Oryza sativa OsJ_04567 (CBS domain-containing protein) [A3A0Z6]

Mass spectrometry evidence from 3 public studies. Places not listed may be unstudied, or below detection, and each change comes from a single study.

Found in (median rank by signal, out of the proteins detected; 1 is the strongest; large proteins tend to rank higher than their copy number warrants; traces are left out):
leaf | no. 4300 of 7800 (3 studies, 3100 to 6800)
seed | no. 3800 of 6000 (1 study)

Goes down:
150 mM NaCl (12 h) vs untreated [leaves of two-week-old hydroponically grown rice plants]: 2.1× (n=3)